Title: Nif3l1 (NIF3-like protein 1) in Rattus norvegicus

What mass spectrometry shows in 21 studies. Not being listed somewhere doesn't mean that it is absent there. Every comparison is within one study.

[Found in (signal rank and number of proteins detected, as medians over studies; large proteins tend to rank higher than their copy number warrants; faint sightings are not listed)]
  PC12 cells	rank 1300 of 2900 (2 studies, 860 to 1700)
  heart	rank 2200 of 5300 (4 studies, 1300 to 3900)
  cultured neuronal cells	rank 2600 of 6300 (1 study)
  NR8383 cells	rank 2600 of 6000 (1 study)
  spermatocytes	rank 2500 of 4300 (1 study)
  oligodendrocyte precursor cells	rank 2300 of 3400 (1 study)
  spermatids	rank 2600 of 4200 (1 study)
  frontal cortex	rank 2800 of 4800 (1 study)
  INS-1E cells	rank 4400 of 10000 (1 study)
  liver	rank 3500 of 5600 (2 studies, 2500 to 4400)
  trigeminal ganglion	rank 3200 of 4800 (1 study)
  hippocampus	rank 4300 of 8500 (2 studies, 3600 to 5000)
  spinal cord	rank 3800 of 6000 (2 studies, 3400 to 4100)
  testis	rank 3700 of 5600 (1 study)
  cardiomyocytes	rank 3600 of 5500 (1 study)
  left ventricle	rank 3700 of 5400 (1 study)

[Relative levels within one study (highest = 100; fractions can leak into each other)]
  fractions of INS-1E cells: cytoplasm 100, whole 52, membranes 11, nucleus 9

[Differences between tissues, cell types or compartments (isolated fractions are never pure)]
  Rattus norvegicus INS-1E cells; cytoplasm vs total lysate: 1.5x higher (n=3)
  Rattus norvegicus INS-1E cells; membrane fraction vs total lysate: 5.4x lower (n=3)
  Rattus norvegicus INS-1E cells; nucleus vs total lysate: 6x lower (n=3)